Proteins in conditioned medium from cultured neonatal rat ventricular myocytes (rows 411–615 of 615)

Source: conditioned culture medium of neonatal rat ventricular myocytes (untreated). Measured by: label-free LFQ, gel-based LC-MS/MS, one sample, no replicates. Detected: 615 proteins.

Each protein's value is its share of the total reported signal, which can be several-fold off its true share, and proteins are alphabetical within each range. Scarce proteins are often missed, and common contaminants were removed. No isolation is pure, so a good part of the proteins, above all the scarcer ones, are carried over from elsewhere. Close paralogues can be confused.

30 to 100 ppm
Alanine--tRNA ligase, cytoplasmic (Aars1): annotated in: cytoplasm and nucleus; Long-chain specific acyl-CoA dehydrogenase, mitochondrial (Acadl): annotated in: mitochondrion; Cytosolic acyl coenzyme A thioester hydrolase (Acot7): annotated in: cytoplasm and cytosol; Alpha-centractin (Actr1a): annotated in: cytoplasm and cytoskeleton; Aminoacylase-1A (Acy1a/Acy1b): annotated in: cytoplasm; Adenylosuccinate lyase (Adsl); Adipocyte enhancer-binding protein 1 (Aebp1): annotated in: secreted; Apoptosis-inducing factor 1, mitochondrial (Aifm1): annotated in: mitochondrion and cytoplasm; Adenylate kinase 2, mitochondrial (Ak2): annotated in: mitochondrion; Akr1b8; Acidic leucine-rich nuclear phosphoprotein 32 family member A (Anp32a): annotated in: nucleus and cytoplasm; Annexin A2 (Anxa2): annotated in: secreted and extracellular space; AP-1 complex subunit mu-1 (Ap1m1): annotated in: cytoplasmic vesicle and clathrin-coated vesicle membrane; AP-2 complex subunit alpha (Ap2a1); Acylamino-acid-releasing enzyme (Apeh): annotated in: cytoplasm; Apoptosis inhibitor 5 (Api5); Apobec2; V-type proton ATPase subunit S1 (Atp6ap1): annotated in: endoplasmic reticulum and cytoplasmic vesicle; Attractin (Atrn): annotated in: cell membrane and secreted.
Beta-1,4-glucuronyltransferase 1 (B4gat1); Branched-chain-amino-acid aminotransferase, cytosolic (Bcat1): annotated in: cytoplasm; Calcium binding protein 39 (Cab39); Calcyclin-binding protein (Cacybp): annotated in: nucleus and cytoplasm; Caprin-1 (Caprin1): annotated in: cytoplasm and cytoplasmic ribonucleoprotein granule; F-actin-capping protein subunit beta (Capzb): annotated in: cytoplasm and cytoskeleton; Hsp90 co-chaperone Cdc37 (Cdc37): annotated in: cytoplasm; Cofilin 2 (Cfl2); Cytosolic non-specific dipeptidase (Cndp2): annotated in: cytoplasm; Coatomer subunit beta (Copb1): annotated in: cytoplasm and Golgi; COP9 signalosome complex subunit 2 (Cops2): annotated in: cytoplasm and nucleus; COP9 signalosome complex subunit 3 (Cops3): annotated in: cytoplasm and nucleus; COP9 signalosome complex subunit 5 (Cops5); Cleavage stimulation factor subunit 3 (Cstf3); Ctnna1; Fam49b protein (Cyrib); Aspartate--tRNA ligase, cytoplasmic (Dars1): annotated in: cytoplasm; Discoidin, CUB and LCCL domain-containing protein 2 (Dcbld2): annotated in: membrane; Delta(3,5)-Delta(2,4)-dienoyl-CoA isomerase, mitochondrial (Ech1): annotated in: mitochondrion and peroxisome.
Eukaryotic translation initiation factor 2 subunit 1 (Eif2s1): annotated in: cytoplasm and stress granule; Eukaryotic translation initiation factor 3 subunit B (Eif3b): annotated in: cytoplasm and stress granule; Eukaryotic translation initiation factor 3 subunit L (Eif3l); Eukaryotic translation initiation factor 4 gamma 1 (Eif4g1); Eukaryotic translation initiation factor 5 (Eif5): annotated in: cytoplasm; ERO1-like protein alpha (Ero1a): annotated in: endoplasmic reticulum and Golgi; Ezrin (Ezr): annotated in: apical cell membrane and cell projection; F1MNW4; Fatty acid synthase (Fasn): annotated in: cytoplasm and melanosome; Fermitin family homolog 2 (Drosophila) (Fermt2); Glucose-6-phosphate 1-dehydrogenase (G6pdx): annotated in: cytoplasm and cytosol; Glucosidase II alpha subunit (Ganab); Guanylate-binding protein 2 (Gbp2): annotated in: cytoplasmic vesicle membrane and Golgi; Glutamate--cysteine ligase catalytic subunit (Gclc); Beta-galactosidase (Glb1); Golgi apparatus protein 1 (Glg1): annotated in: Golgi and cytoplasm; Glutaredoxin-3 (Glrx3): annotated in: cytoplasm and cytosol; GM2 activator protein (Gm2a); N-acetylglucosamine-1-phosphotransferase subunit gamma (Gnptg).
N-acetylglucosamine-6-sulfatase (Gns); COP9 signalosome complex subunit 1 (Gps1): annotated in: cytoplasm and nucleus; Glutathione reductase (Gsr): annotated in: mitochondrion and cytoplasm; Glutathione S-transferase Mu 1 (Gstm1): annotated in: cytoplasm; Hepatoma-derived growth factor (Hdgf): annotated in: nucleus and cytoplasm; Beta-hexosaminidase subunit beta (Hexb): annotated in: lysosome and cytoplasmic vesicle; Hexokinase-1 (Hk1): annotated in: mitochondrion and cytoplasm; Heterogeneous nuclear ribonucleoproteins A2/B1 (Hnrnpa2b1): annotated in: nucleus and cytoplasm; Heterogeneous nuclear ribonucleoprotein D-like (Hnrnpdl): annotated in: nucleus and cytoplasm; Heterogeneous nuclear ribonucleoprotein K (Hnrnpk): annotated in: cytoplasm and nucleus; Heat shock protein beta-2 (Hspb2): annotated in: cytoplasm and nucleus; Hydroxypyruvate isomerase (Hyi); Insulin-degrading enzyme (Ide): annotated in: cytoplasm and cytosol; Interleukin enhancer-binding factor 3 (Ilf3): annotated in: nucleus and nucleolus; Importin 4 (Ipo4); Importin 7 (Ipo7); Importin 9 (Ipo9); Inosine triphosphate pyrophosphatase (Itpa): annotated in: cytoplasm; Low-density lipoprotein receptor (Ldlr): annotated in: cell membrane and membrane.
alpha-1,2-Mannosidase (Man1a1); Alpha-mannosidase (Man2b1); Microtubule-associated protein RP/EB family member 1 (Mapre1): annotated in: cytoplasm and cytoskeleton; Major vault protein (Mvp): annotated in: cytoplasm and nucleus; Myb-binding protein 1A (Mybbp1a): annotated in: nucleus and nucleolus; Myosin-binding protein C, cardiac-type (Mybpc3); Myosin regulatory light chain 2, ventricular/cardiac muscle isoform (Myl2): annotated in: cytoplasm and myofibril; N-alpha-acetyltransferase 25, NatB auxiliary subunit (Naa25): annotated in: cytoplasm; Nicotinamide phosphoribosyltransferase (Nampt): annotated in: nucleus and cytoplasm; Nuclear autoantigenic sperm protein (Nasp): annotated in: cytoplasm and nucleus; Deaminated glutathione amidase (Nit1): annotated in: mitochondrion and cytoplasm; Aminopeptidase-like 1 (Npepl1); Neuropilin-1 (Nrp1): annotated in: mitochondrion and cell membrane; Olfactomedin-like protein 3 (Olfml3): annotated in: secreted; Prolyl 4-hydroxylase subunit alpha-1 (P4ha1): annotated in: endoplasmic reticulum; Platelet-activating factor acetylhydrolase IB subunit alpha (Pafah1b1): annotated in: cytoplasm and cytoskeleton; Bifunctional phosphoribosylaminoimidazole carboxylase/phosphoribosylaminoimidazole succinocarboxamide synthetase (Paics); Alpha-parvin (Parva): annotated in: cell junction and focal adhesion; Programmed cell death 6-interacting protein (Pdcd6ip): annotated in: cytoplasm and cytosol.
Platelet-derived growth factor receptor-like protein (Pdgfrl): annotated in: secreted; Platelet factor 4 (Pf4): annotated in: secreted; Phosphoribosylformylglycinamidine synthase (Pfas); 6-phosphogluconolactonase (Pgls): annotated in: cytoplasm; Glycerol-3-phosphate phosphatase (Pgp); Phosphatidylinositol-binding clathrin assembly protein (Picalm/Snap91): annotated in: cell membrane and membrane; Multifunctional procollagen lysine hydroxylase and glycosyltransferase LH3 (Plod3): annotated in: rough endoplasmic reticulum and endoplasmic reticulum; Podn; inorganic diphosphatase (Ppa1); Protein phosphatase 1 regulatory subunit 7 (Ppp1r7): annotated in: nucleus; Serine/threonine-protein phosphatase 2A catalytic subunit alpha isoform (Ppp2ca/Ppp2cb/Ppp4c): annotated in: cytoplasm and nucleus; Protein phosphatase 3 catalytic subunit alpha (Ppp3ca/Pisd/Ppp3cb): annotated in: cytoplasm and cell membrane; Serine protease 23 (Prss23): annotated in: secreted; 26S proteasome regulatory subunit 7 (Psmc2): annotated in: cytoplasm; 26S proteasome regulatory subunit 6A (Psmc3): annotated in: cytoplasm and nucleus; 26S proteasome non-ATPase regulatory subunit 11 (Psmd11): annotated in: nucleus and cytoplasm; 26S proteasome non-ATPase regulatory subunit 13 (Psmd13); 26S proteasome non-ATPase regulatory subunit 2 (Psmd2); 26S proteasome non-ATPase regulatory subunit 5 (Psmd5).
Proteasome activator complex subunit 2 (Psme2); Transcriptional activator protein Pur-alpha (Pura): annotated in: nucleus; Transcriptional regulator protein Pur-beta (Purb): annotated in: nucleus; Glycogen phosphorylase, brain form (Pygb); Glutamine--tRNA ligase (Qars1): annotated in: cytoplasm and cytosol; Oligoribonuclease, mitochondrial (Rexo2): annotated in: mitochondrion and cytoplasm; Ribonuclease T2 (Rnaset2); Small ribosomal subunit protein uS13 (Rps18): annotated in: cytoplasm; Small ribosomal subunit protein eS25 (Rps25): annotated in: cytoplasm; Small ribosomal subunit protein eS4 (Rps4x): annotated in: cytoplasm and nucleus; Ribosome-binding protein 1 (Rrbp1); RuvB-like 1 (Ruvbl1): annotated in: nucleus and nucleoplasm; Protein S100-A11 (S100a11): annotated in: cytoplasm and nucleus; Retinoid-inducible serine carboxypeptidase (Scpep1): annotated in: secreted; Syntenin-1 (Sdcbp): annotated in: cell junction and focal adhesion; 45 kDa calcium-binding protein (Sdf4): annotated in: Golgi; Methanethiol oxidase (Selenbp1): annotated in: nucleus and cytoplasm; Plasminogen activator inhibitor 2 type A (Serpinb2): annotated in: cytoplasm and secreted; Splicing factor 3B subunit 3 (Sf3b3).
Cyclic GMP-AMP phosphodiesterase SMPDL3A (Smpdl3a): annotated in: secreted; Staphylococcal nuclease domain-containing protein 1 (Snd1): annotated in: cytoplasm and nucleus; Small nuclear ribonucleoprotein-associated protein B (Snrpb/Snrpn): annotated in: cytoplasm and cytosol; Snrpd1; Small nuclear ribonucleoprotein Sm D3 (Snrpd3); FACT complex subunit SSRP1 (Ssrp1): annotated in: nucleus and chromosome; Threonine--tRNA ligase 1, cytoplasmic (Tars1): annotated in: cytoplasm; Protein-glutamine gamma-glutamyltransferase 2 (Tgm2): annotated in: cytoplasm and cytosol; THUMP domain-containing protein 1 (Thumpd1); Triokinase/FMN cyclase (Tkfc); Tenascin (Tnc); Tripeptidyl-peptidase 1 (Tpp1): annotated in: lysosome and melanosome; Tripeptidyl-peptidase 2 (Tpp2): annotated in: cytoplasm and nucleus; Translin-associated protein X (Tsnax): annotated in: cytoplasm and perinuclear region; Twinfilin-1 (Twf1): annotated in: cytoplasm and cytoskeleton; UDP-N-acetylglucosamine pyrophosphorylase 1 (Uap1); SUMO-activating enzyme subunit 2 (Uba2); NEDD8-activating enzyme E1 catalytic subunit (Uba3); Valine--tRNA ligase (Vars1).
Vasorin (Vasn); Versican core protein (Vcan): annotated in: secreted and extracellular space; Tyrosine--tRNA ligase, cytoplasmic (Yars1): annotated in: cytoplasm and nucleus; Zinc finger protein ZPR1 (Zpr1).

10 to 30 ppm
ATP-citrate synthase (Acly): annotated in: cytoplasm and cytosol; Agrin (Agrn): annotated in: synapse and cell membrane; Fructose-bisphosphate aldolase C (Aldoc); Ataxin-10 (Atxn10): annotated in: cytoplasm and perinuclear region; Carbonic anhydrase 3 (Ca3): annotated in: cytoplasm; Calsequestrin-1 (Casq1): annotated in: endoplasmic reticulum and sarcoplasmic reticulum; Cadherin-13 (Cdh13); Chitinase domain-containing protein 1 (Chid1): annotated in: secreted and lysosome; Clathrin heavy chain 1 (Cltc): annotated in: cytoplasmic vesicle membrane and membrane; Desmoglein 2 (Dsg2); Eukaryotic translation initiation factor 3 subunit M (Eif3m); Ectonucleotide pyrophosphatase/phosphodiesterase family member 1 (Enpp1): annotated in: cell membrane and basolateral cell membrane; Endoplasmic reticulum aminopeptidase 1 (Erap1): annotated in: endoplasmic reticulum; FAM20C (Fam20c); Protein farnesyltransferase/geranylgeranyltransferase type-1 subunit alpha (Fnta); Lysosomal alpha-glucosidase (Gaa): annotated in: lysosome; GDP-L-fucose synthase (Gfus); Heterogeneous nuclear ribonucleoprotein A1 (Hnrnpa1): annotated in: nucleus and cytoplasm; Isoamyl acetate-hydrolyzing esterase 1 homolog (Iah1); Isoleucine--tRNA ligase, cytoplasmic (Iars1); Inpp1; Inositol-3-phosphate synthase 1 (Isyna1): annotated in: cytoplasm; Latent-transforming growth factor beta-binding protein 2 (Ltbp2): annotated in: secreted and extracellular space; Mmp19; Neurolysin, mitochondrial (Nln): annotated in: mitochondrion and cytoplasm.
ADP-sugar pyrophosphatase (Nudt5): annotated in: nucleus; Nuclear mitotic apparatus protein 1 (Numa1); Succinyl-CoA:3-ketoacid coenzyme A transferase 1, mitochondrial (Oxct1): annotated in: mitochondrion; Serine/threonine-protein phosphatase 2A 55 kDa regulatory subunit B alpha isoform (Ppp2r2a/Ppp2r2b/Ppp2r2c/…); cAMP-dependent protein kinase type I-alpha regulatory subunit (Prkar1a): annotated in: cell membrane; 26S proteasome regulatory subunit 10B (Psmc6); 26S proteasome non-ATPase regulatory subunit 6 (Psmd6); Protein transport protein SEC23 (Sec23b); Sphingomyelin phosphodiesterase (Smpd1); Lupus La protein homolog (Ssb): annotated in: nucleus; Heterogeneous nuclear ribonucleoprotein Q (Syncrip): annotated in: nucleus and nucleoplasm; Transducin beta-like protein 3 (Tbl3): annotated in: nucleus and nucleolus; Transferrin receptor protein 1 (Tfrc): annotated in: cell membrane and melanosome; Splicing factor U2AF subunit (U2af2); Ubiquitin carboxyl-terminal hydrolase 39 (Usp39).

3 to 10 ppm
3-ketoacyl-CoA thiolase A, peroxisomal (Acaa1a/Acaa1b); ZH11 protein (Cops7a); Cytoplasmic FMR1-interacting protein (Cyfip1); Dynamin-1-like protein (Dnm1l); Neogenin (Neo1); Prefoldin subunit 5 (Pfdn5); Protein-glucosylgalactosylhydroxylysine glucosidase (Pgghg); Rap1 GTPase-GDP dissociation stimulator 1 (Rap1gds1); Ubiquitin carboxyl-terminal hydrolase 7 (Usp7).